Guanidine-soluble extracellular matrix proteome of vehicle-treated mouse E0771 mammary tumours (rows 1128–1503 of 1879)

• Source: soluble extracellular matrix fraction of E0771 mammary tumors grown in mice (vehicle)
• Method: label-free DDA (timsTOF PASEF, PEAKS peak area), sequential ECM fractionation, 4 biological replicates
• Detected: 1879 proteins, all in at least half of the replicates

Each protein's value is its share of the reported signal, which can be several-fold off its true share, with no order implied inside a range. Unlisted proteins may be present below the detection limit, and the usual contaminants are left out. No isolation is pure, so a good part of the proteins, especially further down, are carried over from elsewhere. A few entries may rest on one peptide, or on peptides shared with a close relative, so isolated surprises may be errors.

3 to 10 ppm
gene	protein_name	known_location
Aaas	Aladin	nucleus and nuclear pore complex
Aatf	Protein AATF	nucleus and nucleolus
Acaa1a	3-ketoacyl-CoA thiolase A, peroxisomal	peroxisome
Acaca	Acetyl-CoA carboxylase 1	cytoplasm and cytosol
Acadm	Medium-chain specific acyl-CoA dehydrogenase, mitochondrial	mitochondrion
Adamtsl4	ADAMTS-like protein 4	secreted and extracellular space
Adar	Double-stranded RNA-specific adenosine deaminase	cytoplasm and nucleus
Afg2a	ATPase family gene 2 protein homolog A	cytoplasm and mitochondrion
Aip	AH receptor-interacting protein	cytoplasm
Ank1	Ankyrin-1	cytoplasm and cytoskeleton
Ankfy1	Rabankyrin-5	cytoplasm and endosome membrane
Anln	Anillin	nucleus and cytoplasm
Ap3b1	AP-3 complex subunit beta-1	cytoplasmic vesicle and clathrin-coated vesicle membrane
Apbb1ip	Amyloid beta A4 precursor protein-binding family B member 1-interacting protein	cell membrane and cell projection
Apobec3	DNA dC->dU-editing enzyme APOBEC-3	cytoplasm
Apoe	Apolipoprotein E	secreted and extracellular space
Apoh	Beta-2-glycoprotein 1	secreted
Apoo	MICOS complex subunit Mic26	mitochondrion and endoplasmic reticulum
Arf6	ADP-ribosylation factor 6	cytoplasm and cytosol
Arfgap1	ADP-ribosylation factor GTPase-activating protein 1	cytoplasm and Golgi
Arhgdib	Rho GDP-dissociation inhibitor 2	cytoplasm and cytosol
Arhgef40	Rho guanine nucleotide exchange factor 40	cytoplasm
Arhgef7	Rho guanine nucleotide exchange factor 7	cell junction and focal adhesion
Arpc2	Actin-related protein 2/3 complex subunit 2	cytoplasm and cytoskeleton
Atad1	Outer mitochondrial transmembrane helix translocase	mitochondrion and peroxisome
Atf1	Cyclic AMP-dependent transcription factor ATF-1	nucleus
Atp5me	ATP synthase F(0) complex subunit e, mitochondrial	mitochondrion
Atp6v1g1	V-type proton ATPase subunit G 1	apical cell membrane
Atrx	Transcriptional regulator ATRX	nucleus and chromosome
Azi2	5-azacytidine-induced protein 2	cytoplasm
Baz1b	Tyrosine-protein kinase BAZ1B	nucleus
Bbx	HMG box transcription factor BBX	nucleus
Bcl2l11	Bcl-2-like protein 11	membrane and mitochondrion
Blvrb	Flavin reductase (NADPH)	cytoplasm
Bmp1	Bone morphogenetic protein 1	Golgi and secreted
Brix1	Ribosome biogenesis protein BRX1 homolog	nucleus and nucleolus
Brms1l	Breast cancer metastasis-suppressor 1-like protein	nucleus
C1qbp	Complement component 1 Q subcomponent-binding protein, mitochondrial	mitochondrion and nucleus
C1qtnf1	Complement C1q tumor necrosis factor-related protein 1	secreted
C4b	Complement C4-B	secreted and cell surface
Calcoco1	Calcium-binding and coiled-coil domain-containing protein 1	cytoplasm and nucleus
Camk2g	Calcium/calmodulin-dependent protein kinase type II subunit gamma	sarcoplasmic reticulum membrane
Camp	Cathelicidin antimicrobial peptide	secreted and vesicle
Capza1	F-actin-capping protein subunit alpha-1	cytoplasm and cytoskeleton
Carhsp1	Calcium-regulated heat stable protein 1	cytoplasm and p-body
Cbx1	Chromobox protein homolog 1	nucleus
Ccdc22	Coiled-coil domain-containing protein 22	endosome and cytoplasm
Ccdc88a	Girdin	cell membrane and cytoplasm
Cda	Cytidine deaminase	
Cdc37	Hsp90 co-chaperone Cdc37	cytoplasm
Cdc40	Pre-mRNA-processing factor 17	nucleus
Cdkn1b	Cyclin-dependent kinase inhibitor 1B	nucleus and cytoplasm
Cep128	Centrosomal protein of 128 kDa	cytoplasm and cytoskeleton
Chaf1a	Chromatin assembly factor 1 subunit A	nucleus
Chmp2a	Charged multivesicular body protein 2a	late endosome membrane and cytoplasm
Chp1	Calcineurin B homologous protein 1	nucleus and cytoplasm
Clpx	ATP-dependent clpX-like chaperone, mitochondrial	mitochondrion
Cnpy4	Protein canopy homolog 4	secreted
Cntrl	Centriolin	cytoplasm and cytoskeleton
Cope	Coatomer subunit epsilon	cytoplasm and Golgi
Coro1c	Coronin-1C	cell membrane and cell projection
Cpsf4	Cleavage and polyadenylation specificity factor subunit 4	nucleus
Crkl	Crk-like protein	
Crtc2	CREB-regulated transcription coactivator 2	cytoplasm and nucleus
Cstf1	Cleavage stimulation factor subunit 1	nucleus
Cstf2	Cleavage stimulation factor subunit 2	nucleus
Dcaf13	DDB1- and CUL4-associated factor 13	nucleus and nucleolus
Dcaf7	DDB1- and CUL4-associated factor 7	cytoplasm and nucleus
Ddx10	Probable ATP-dependent RNA helicase DDX10	cytoplasm and nucleus
Ddx19a	ATP-dependent RNA helicase DDX19A	cytoplasm and nucleus
Dhcr7	7-dehydrocholesterol reductase	endoplasmic reticulum
Dlst	Dihydrolipoyllysine-residue succinyltransferase component of 2-oxoglutarate dehydrogenase complex, mitochondrial	mitochondrion and nucleus
Dnm1l	Dynamin-1-like protein	cytoplasm and cytosol
Dus3l	tRNA-dihydrouridine(47) synthase [NAD(P)(+)]-like	
Dvl2	Segment polarity protein dishevelled homolog DVL-2	cell membrane and cytoplasm
Dync1i2	Cytoplasmic dynein 1 intermediate chain 2	cytoplasm and cytoskeleton
Echs1	Enoyl-CoA hydratase, mitochondrial	mitochondrion
Efl1	Elongation factor-like GTPase 1	
Ehd2	EH domain-containing protein 2	cell membrane and membrane
Ehd4	EH domain-containing protein 4	early endosome membrane and recycling endosome membrane
Ehmt1	Histone-lysine N-methyltransferase EHMT1	nucleus and chromosome
Eif1a	Eukaryotic translation initiation factor 1A	cytoplasm
Eif2ak2	Interferon-induced, double-stranded RNA-activated protein kinase	cytoplasm and nucleus
Eif2s2	Eukaryotic translation initiation factor 2 subunit 2	cytoplasm and cytosol
Eif3l	Eukaryotic translation initiation factor 3 subunit L	cytoplasm
Eif4b	Eukaryotic translation initiation factor 4B	
Eif4g3	Eukaryotic translation initiation factor 4 gamma 3	
Eif4h	Eukaryotic translation initiation factor 4H	cytoplasm and perinuclear region
Eif5	Eukaryotic translation initiation factor 5	cytoplasm
Eif5b	Eukaryotic translation initiation factor 5B	cytoplasm
Emc10	ER membrane protein complex subunit 10	secreted and endoplasmic reticulum
Emc7	Endoplasmic reticulum membrane protein complex subunit 7	endoplasmic reticulum
Erf	ETS domain-containing transcription factor ERF	nucleus
Erlin1	Erlin-1	endoplasmic reticulum
Ero1a	ERO1-like protein alpha	endoplasmic reticulum and Golgi
Esd	S-formylglutathione hydrolase	cytoplasm and cytoplasmic vesicle
Ethe1	Persulfide dioxygenase ETHE1, mitochondrial	cytoplasm and nucleus
Fam98a	Protein FAM98A	
Farsa	Phenylalanine--tRNA ligase alpha subunit	cytoplasm
Fkbp15	FK506-binding protein 15	cytoplasm and cell projection
Fkbp8	Peptidyl-prolyl cis-trans isomerase FKBP8	mitochondrion
Frmd6	FERM domain-containing protein 6	cytoplasm and cell membrane
Fyttd1	UAP56-interacting factor	nucleus and nucleoplasm
G3bp2	Ras GTPase-activating protein-binding protein 2	cytoplasm and stress granule
Gapvd1	GTPase-activating protein and VPS9 domain-containing protein 1	membrane and endosome
Gcat	2-amino-3-ketobutyrate coenzyme A ligase, mitochondrial	mitochondrion and nucleus
Gcc2	GRIP and coiled-coil domain-containing protein 2	cytoplasm and Golgi
Get3	ATPase GET3	cytoplasm and endoplasmic reticulum
Gid8	Glucose-induced degradation protein 8 homolog	cytoplasm and nucleus
Gli3	Transcriptional activator GLI3	nucleus and cytoplasm
Glipr2	Golgi-associated plant pathogenesis-related protein 1	Golgi
Glrx	Glutaredoxin-1	cytoplasm
Gls	Glutaminase kidney isoform, mitochondrial	mitochondrion and cytoplasm
Gnb2	Guanine nucleotide-binding protein G(I)/G(S)/G(T) subunit beta-2	cytoplasm and perinuclear region
Golga1	Golgin subfamily A member 1	Golgi and cytoplasmic vesicle
Gpatch8	G patch domain-containing protein 8	
Grb2	Growth factor receptor-bound protein 2	nucleus and cytoplasm
Grpel1	GrpE protein homolog 1, mitochondrial	mitochondrion
Grsf1	G-rich sequence factor 1	mitochondrion
Grwd1	Glutamate-rich WD repeat-containing protein 1	nucleus and nucleolus
Gsr	Glutathione reductase, mitochondrial	mitochondrion and cytoplasm
Gtf2a1	Transcription initiation factor IIA subunit 1	nucleus
H1-2	Histone H1.2	nucleus and chromosome
H2-K1	H-2 class I histocompatibility antigen, K-B alpha chain	membrane
H2ac20	Histone H2A type 2-C	nucleus and chromosome
Hax1	HCLS1-associated protein X-1	mitochondrion and endoplasmic reticulum
Hdac1	Histone deacetylase 1	nucleus
Hdgf	Hepatoma-derived growth factor	nucleus and cytoplasm
Hexim1	Protein HEXIM1	nucleus and cytoplasm
Hic2	Hypermethylated in cancer 2 protein	nucleus
Hm13	Signal peptide peptidase	endoplasmic reticulum and membrane
Hmgb2	High mobility group protein B2	nucleus and chromosome
Hook2	Protein Hook homolog 2	cytoplasm and cytoskeleton
Hspa14	Heat shock 70 kDa protein 14	cytoplasm and cytosol
Hspa2	Heat shock-related 70 kDa protein 2	cytoplasm and cytoskeleton
Hspa4	Heat shock 70 kDa protein 4	cytoplasm
Htra1	Serine protease HTRA1	cell membrane and secreted
Idh2	Isocitrate dehydrogenase [NADP], mitochondrial	mitochondrion
Ifi211	Interferon-activable protein 211	nucleus
Ifi35	Interferon-induced 35 kDa protein homolog	cytoplasm and nucleus
Il1rap	Interleukin-1 receptor accessory protein	cell membrane and secreted
Incenp	Inner centromere protein	chromosome and centromere
Iqsec1	IQ motif and SEC7 domain-containing protein 1	cytoplasm and nucleus
Irf2bp2	Interferon regulatory factor 2-binding protein 2	cytoplasm and nucleus
Itch	E3 ubiquitin-protein ligase Itchy	cell membrane and cytoplasm
Itga5	Integrin alpha-5	cell membrane and cell junction
Itgb2	Integrin beta-2	cell membrane and membrane raft
Jun	Transcription factor Jun	nucleus
Kif11	Kinesin-like protein KIF11	cytoplasm and cytoskeleton
Kif2a	Kinesin-like protein KIF2A	cytoplasm and cytoskeleton
Kif3a	Kinesin-like protein KIF3A	cytoplasm and cytoskeleton
Kif3b	Kinesin-like protein KIF3B	cytoplasm and cytoskeleton
Klc4	Kinesin light chain 4	cytoplasm and cytoskeleton
Kri1	Protein KRI1 homolog	
Lamp1	Lysosome-associated membrane glycoprotein 1	lysosome and endosome membrane
Lamtor1	Ragulator complex protein LAMTOR1	lysosome and late endosome membrane
Larp4b	La-related protein 4B	cytoplasm and cytosol
Lemd2	LEM domain-containing protein 2	nucleus and cytoplasm
Lgals9	Galectin-9	cytoplasm and nucleus
Limd1	LIM domain-containing protein 1	cytoplasm and nucleus
Limd2	LIM domain-containing protein 2	cytoplasm and nucleus
Lrrc59	Leucine-rich repeat-containing protein 59	microsome membrane and endoplasmic reticulum
Lrrfip1	Leucine-rich repeat flightless-interacting protein 1	nucleus and cytoplasm
Lsg1	Large subunit GTPase 1 homolog	cytoplasm and endoplasmic reticulum
Lxn	Latexin	cytoplasm
Mast4	Microtubule-associated serine/threonine-protein kinase 4	cytoplasm
Mat2b	Methionine adenosyltransferase 2 subunit beta	
Mcfd2	Multiple coagulation factor deficiency protein 2 homolog	endoplasmic reticulum and Golgi
Mfap1b	Microfibrillar-associated protein 1B	nucleus
Mgst3	Glutathione S-transferase 3, mitochondrial	mitochondrion
Mia3	Transport and Golgi organization protein 1 homolog	endoplasmic reticulum
Micu1	Calcium uptake protein 1, mitochondrial	mitochondrion
Mindy1	Ubiquitin carboxyl-terminal hydrolase MINDY-1	
Mlkl	Mixed lineage kinase domain-like protein	cytoplasm and cell membrane
Mprip	Myosin phosphatase Rho-interacting protein	cytoplasm and cytoskeleton
Mrpl12	Large ribosomal subunit protein bL12m	mitochondrion
Mrpl14	Large ribosomal subunit protein uL14m	mitochondrion
Mrpl15	Large ribosomal subunit protein uL15m	mitochondrion
Mrpl16	Large ribosomal subunit protein uL16m	mitochondrion
Mrpl27	Large ribosomal subunit protein bL27m	mitochondrion
Mrpl4	Large ribosomal subunit protein uL4m	mitochondrion
Msh2	DNA mismatch repair protein Msh2	nucleus and chromosome
Mtch2	Mitochondrial carrier homolog 2	mitochondrion
Mtdh	Protein LYRIC	endoplasmic reticulum and nucleus
Mtfr1l	Mitochondrial fission regulator 1-like	mitochondrion
Mvb12a	Multivesicular body subunit 12A	cytoplasm and cytoskeleton
Myadm	Myeloid-associated differentiation marker	membrane
Myh11	Myosin-11	melanosome and cytoplasm
Myo18a	Unconventional myosin-XVIIIa	Golgi and cytoplasm
Naf1	H/ACA ribonucleoprotein complex non-core subunit NAF1	cytoplasm and nucleus
Nars1	Asparagine--tRNA ligase, cytoplasmic	cytoplasm
Nat10	RNA cytidine acetyltransferase	nucleus and nucleolus
Nav1	Neuron navigator 1	cytoplasm and cytoskeleton
Ncaph	Condensin complex subunit 2	nucleus and cytoplasm
Ncbp3	Nuclear cap-binding protein subunit 3	nucleus and cytoplasm
Ncstn	Nicastrin	membrane and cytoplasmic vesicle membrane
Ndufa10	NADH dehydrogenase [ubiquinone] 1 alpha subcomplex subunit 10, mitochondrial	mitochondrion
Ndufa4	Cytochrome c oxidase subunit NDUFA4	mitochondrion
Ndufa7	NADH dehydrogenase [ubiquinone] 1 alpha subcomplex subunit 7	mitochondrion
Ndufa8	NADH dehydrogenase [ubiquinone] 1 alpha subcomplex subunit 8	mitochondrion
Ndufb7	NADH dehydrogenase [ubiquinone] 1 beta subcomplex subunit 7	mitochondrion
Ndufs2	NADH dehydrogenase [ubiquinone] iron-sulfur protein 2, mitochondrial	mitochondrion
Ndufs7	NADH dehydrogenase [ubiquinone] iron-sulfur protein 7, mitochondrial	mitochondrion
Ndufv1	NADH dehydrogenase [ubiquinone] flavoprotein 1, mitochondrial	mitochondrion
Nefm	Neurofilament medium polypeptide	cytoplasm and cytoskeleton
Nkap	NF-kappa-B-activating protein	nucleus
Nmi	N-myc-interactor	cytoplasm and nucleus
Nmt2	Glycylpeptide N-tetradecanoyltransferase 2	cytoplasm and membrane
Nob1	RNA-binding protein NOB1	nucleus
Nol9	Polynucleotide 5'-hydroxyl-kinase NOL9	nucleus and nucleolus
Notch2	Neurogenic locus notch homolog protein 2	cell membrane and nucleus
Nptx1	Neuronal pentraxin-1	secreted and cytoplasmic vesicle
Nr3c1	Glucocorticoid receptor	cytoplasm and nucleus
Nrf1	Nuclear respiratory factor 1	nucleus
Nsf	Vesicle-fusing ATPase	cytoplasm
Nubp2	Cytosolic Fe-S cluster assembly factor NUBP2	nucleus and cytoplasm
Nucb1	Nucleobindin-1	Golgi and cytoplasm
Nudc	Nuclear migration protein nudC	cytoplasm and cytoskeleton
Nudcd2	NudC domain-containing protein 2	chromosome and centromere
Nudt5	ADP-sugar pyrophosphatase	nucleus
Nufip2	FMR1-interacting protein NUFIP2	nucleus and cytoplasm
Nup50	Nuclear pore complex protein Nup50	nucleus and nuclear pore complex
Nvl	Nuclear valosin-containing protein-like	nucleus and nucleolus
Nxf1	Nuclear RNA export factor 1	nucleus and nucleoplasm
Odf2	Outer dense fiber protein 2	cytoplasm and cytoskeleton
Ogt	UDP-N-acetylglucosamine--peptide N-acetylglucosaminyltransferase 110 kDa subunit	cytoplasm and nucleus
Opa1	Dynamin-like GTPase OPA1, mitochondrial	mitochondrion
Ostf1	Osteoclast-stimulating factor 1	cytoplasm
Otub1	Ubiquitin thioesterase OTUB1	cytoplasm
Parp1	Poly [ADP-ribose] polymerase 1	chromosome and nucleus
Pck2	Phosphoenolpyruvate carboxykinase [GTP], mitochondrial	mitochondrion
Pcna	Proliferating cell nuclear antigen	nucleus
Pdap1	28 kDa heat- and acid-stable phosphoprotein	
Pdcd6	Programmed cell death protein 6	endoplasmic reticulum and cytoplasmic vesicle
Pes1	Pescadillo homolog	nucleus and nucleolus
Pex14	Peroxisomal membrane protein PEX14	peroxisome
Pfkl	ATP-dependent 6-phosphofructokinase, liver type	cytoplasm
Pgrmc2	Membrane-associated progesterone receptor component 2	membrane and nucleus
Pinx1	PIN2/TERF1-interacting telomerase inhibitor 1	nucleus and nucleolus
Plekha2	Pleckstrin homology domain-containing family A member 2	cytoplasm and cell membrane
Plekho2	Pleckstrin homology domain-containing family O member 2	
Plod3	Multifunctional procollagen lysine hydroxylase and glycosyltransferase LH3	rough endoplasmic reticulum and endoplasmic reticulum
Polr2c	DNA-directed RNA polymerase II subunit RPB3	nucleus
Pon1	Serum paraoxonase/arylesterase 1	secreted and extracellular space
Ppan	Suppressor of SWI4 1 homolog	nucleus and nucleolus
Pphln1	Periphilin-1	nucleus and cytoplasm
Ppid	Peptidyl-prolyl cis-trans isomerase D	cytoplasm and nucleus
Ppp1r10	Serine/threonine-protein phosphatase 1 regulatory subunit 10	nucleus and chromosome
Ppp1r12a	Protein phosphatase 1 regulatory subunit 12A	cytoplasm and cytoskeleton
Ppp1r9b	Neurabin-2	cytoplasm and cytoskeleton
Ppp6r3	Serine/threonine-protein phosphatase 6 regulatory subunit 3	cytoplasm and nucleus
Prkaa1	5'-AMP-activated protein kinase catalytic subunit alpha-1	cytoplasm and nucleus
Prkcb	Protein kinase C beta type	cytoplasm and nucleus
Prmt1	Protein arginine N-methyltransferase 1	nucleus and nucleoplasm
Prp4k	Serine/threonine-protein kinase PRP4 homolog	nucleus and chromosome
Prpf31	U4/U6 small nuclear ribonucleoprotein Prp31	nucleus and cajal body
Prpf6	Pre-mRNA-processing factor 6	nucleus and nucleoplasm
Psap	Prosaposin	secreted and lysosome
Psmd3	26S proteasome non-ATPase regulatory subunit 3	
Psmd6	26S proteasome non-ATPase regulatory subunit 6	
Psmd7	26S proteasome non-ATPase regulatory subunit 7	
Psme3	Proteasome activator complex subunit 3	nucleus and cytoplasm
Ptgr3	Prostaglandin reductase-3	peroxisome
Ptpn1	Tyrosine-protein phosphatase non-receptor type 1	endoplasmic reticulum
Ptpn23	Tyrosine-protein phosphatase non-receptor type 23	nucleus and cytoplasm
Pycr2	Pyrroline-5-carboxylate reductase 2	cytoplasm and mitochondrion
Pygb	Glycogen phosphorylase, brain form	
Rab10	Ras-related protein Rab-10	cytoplasmic vesicle membrane and Golgi
Rab11fip5	Rab11 family-interacting protein 5	cytoplasm and recycling endosome membrane
Rab14	Ras-related protein Rab-14	recycling endosome and early endosome membrane
Rab5a	Ras-related protein Rab-5A	cell membrane and early endosome membrane
Rab5c	Ras-related protein Rab-5C	cell membrane and early endosome membrane
Ranbp9	Ran-binding protein 9	cytoplasm and cell membrane
Rars1	Arginine--tRNA ligase, cytoplasmic	cytoplasm and cytosol
Rbbp4	Histone-binding protein RBBP4	nucleus and chromosome
Rbm5	RNA-binding protein 5	nucleus
Rc3h1	Roquin-1	cytoplasm and p-body
Rcor1	REST corepressor 1	nucleus
Rfc4	Replication factor C subunit 4	nucleus
Rnf20	E3 ubiquitin-protein ligase BRE1A	nucleus
Rnf40	E3 ubiquitin-protein ligase BRE1B	nucleus
Rpa3	Replication protein A 14 kDa subunit	nucleus
Rpf2	Ribosome production factor 2 homolog	nucleus and nucleolus
Rpn2	Dolichyl-diphosphooligosaccharide--protein glycosyltransferase subunit 2	endoplasmic reticulum
Rps27l	Small ribosomal subunit protein eS27-like	
Rrp15	RRP15-like protein	
Rrp9	U3 small nucleolar RNA-interacting protein 2	nucleus and nucleolus
Rsl1d1	Ribosomal L1 domain-containing protein 1	nucleus and nucleolus
Rsrc2	Arginine/serine-rich coiled-coil protein 2	
Sars1	Serine--tRNA ligase, cytoplasmic	cytoplasm and nucleus
Sdf2l1	Stromal cell-derived factor 2-like protein 1	endoplasmic reticulum
Sec23ip	SEC23-interacting protein	cytoplasmic vesicle and copii-coated vesicle membrane
Sec62	Translocation protein SEC62	endoplasmic reticulum
Serpina1d	Alpha-1-antitrypsin 1-4	secreted
Serpina3k	Serine protease inhibitor A3K	secreted
Serpind1	Heparin cofactor 2	
Serpinf2	Alpha-2-antiplasmin	secreted
Setd2	Histone-lysine N-methyltransferase SETD2	nucleus and chromosome
Sh3bgrl	Adapter Sh3bgrl	cytoplasm and cytosol
Slc25a11	Mitochondrial 2-oxoglutarate/malate carrier protein	mitochondrion
Slc39a10	Zinc transporter ZIP10	cell membrane and apical cell membrane
Smad2	Mothers against decapentaplegic homolog 2	cytoplasm and nucleus
Smarcd2	SWI/SNF-related matrix-associated actin-dependent regulator of chromatin subfamily D member 2	nucleus
Smchd1	Structural maintenance of chromosomes flexible hinge domain-containing protein 1	chromosome
Snx1	Sorting nexin-1	endosome membrane and Golgi
Snx5	Sorting nexin-5	endosome and early endosome
Soat1	Sterol O-acyltransferase 1	endoplasmic reticulum
Sorbs1	Sorbin and SH3 domain-containing protein 1	cell junction and adherens junction
Sorbs3	Vinexin	cell junction and focal adhesion
Sp100	Nuclear autoantigen Sp-100	nucleus and pml body
Spag9	C-Jun-amino-terminal kinase-interacting protein 4	cytoplasm and perinuclear region
Spen	Msx2-interacting protein	nucleus
Spp1	Osteopontin	secreted
Spta1	Spectrin alpha chain, erythrocytic 1	cytoplasm and cytoskeleton
Sptb	Spectrin beta chain, erythrocytic	cytoplasm and cytoskeleton
Srek1	Splicing regulatory glutamine/lysine-rich protein 1	nucleus
Ssr3	Translocon-associated protein subunit gamma	endoplasmic reticulum
Stab1	Stabilin-1	membrane
Stim1	Stromal interaction molecule 1	cell membrane and endoplasmic reticulum
Sting1	Stimulator of interferon genes protein	endoplasmic reticulum and cytoplasm
Strn4	Striatin-4	cytoplasm and membrane
Stub1	E3 ubiquitin-protein ligase CHIP	cytoplasm and nucleus
Sugp1	SURP and G-patch domain-containing protein 1	nucleus
Sugt1	Protein SGT1 homolog	cytoplasm and nucleus
Surf4	Surfeit locus protein 4	endoplasmic reticulum and Golgi
Surf6	Surfeit locus protein 6	nucleus and nucleoplasm
Syne2	Nesprin-2	nucleus and sarcoplasmic reticulum membrane
Tap1	Antigen peptide transporter 1	endoplasmic reticulum
Tax1bp3	Tax1-binding protein 3	cytoplasm and nucleus
Tbk1	Serine/threonine-protein kinase TBK1	cytoplasm
Tbl3	Transducin beta-like protein 3	nucleus and nucleolus
Thbs1	Thrombospondin-1	secreted and cell surface
Timm10	Mitochondrial import inner membrane translocase subunit Tim10	mitochondrion
Timm23	Mitochondrial import inner membrane translocase subunit Tim23	mitochondrion
Timm44	Mitochondrial import inner membrane translocase subunit TIM44	mitochondrion
Tjp1	Tight junction protein 1	cell membrane and cell junction
Tln2	Talin-2	cytoplasm and cell junction
Tmem43	Transmembrane protein 43	endoplasmic reticulum and nucleus
Tmsb10	Thymosin beta-10	cytoplasm and cytoskeleton
Tmsb4x	Thymosin beta-4	cytoplasm and cytoskeleton
Tmx3	Protein disulfide-isomerase TMX3	endoplasmic reticulum
Tnip1	TNFAIP3-interacting protein 1	cytoplasm and nucleus
Tns2	Tensin-2	cell junction and focal adhesion
Tollip	Toll-interacting protein	cytoplasm and endosome
Tomm34	Mitochondrial import receptor subunit TOM34	cytoplasm and mitochondrion
Top1	DNA topoisomerase 1	nucleus and nucleolus
Tpx2	Targeting protein for Xklp2	nucleus and cytoplasm
Traf2	TNF receptor-associated factor 2	cytoplasm
Trim32	E3 ubiquitin-protein ligase TRIM32	cytoplasm
Trio	Triple functional domain protein	cytoplasm and cell projection
Tsg101	Tumor susceptibility gene 101 protein	cytoplasm and early endosome membrane
Ttc1	Tetratricopeptide repeat protein 1	
Twf1	Twinfilin-1	cytoplasm and cytoskeleton
Uap1l1	UDP-N-acetylhexosamine pyrophosphorylase-like protein 1	
Ube2l3	Ubiquitin-conjugating enzyme E2 L3	nucleus and cytoplasm
Ubr5	E3 ubiquitin-protein ligase UBR5	nucleus and cytoplasm
Ubtf	Nucleolar transcription factor 1	nucleus and nucleolus
Ufd1	Ubiquitin recognition factor in ER-associated degradation protein 1	nucleus and cytoplasm
Ufl1	E3 UFM1-protein ligase 1	endoplasmic reticulum and cytoplasm
Usp14	Ubiquitin carboxyl-terminal hydrolase 14	cytoplasm and cell membrane
Usp15	Ubiquitin carboxyl-terminal hydrolase 15	cytoplasm and nucleus
Usp36	Ubiquitin carboxyl-terminal hydrolase 36	nucleus and nucleolus
Vat1	Synaptic vesicle membrane protein VAT-1 homolog	cytoplasm and mitochondrion
Vps37a	Vacuolar protein sorting-associated protein 37A	late endosome membrane and nucleus
Vps37c	Vacuolar protein sorting-associated protein 37C	late endosome membrane
Wapl	Wings apart-like protein homolog	nucleus and chromosome
Wdr12	Ribosome biogenesis protein WDR12	nucleus and nucleolus
Wrnip1	ATPase WRNIP1	nucleus and cytoplasm
Wtap	Pre-mRNA-splicing regulator WTAP	nucleus and nucleoplasm
Xaf1	XIAP-associated factor 1	cytoplasm and nucleus
Ythdf2	YTH domain-containing family protein 2	cytoplasm and cytosol
Ywhah	14-3-3 protein eta	cytoplasm
Yy1	Transcriptional repressor protein YY1	nucleus and cytoplasm
Zc3hc1	Zinc finger C3HC-type protein 1	nucleus
Znf148	Zinc finger protein 148	nucleus
Znf598	E3 ubiquitin-protein ligase ZNF598	cytoplasm and cytosol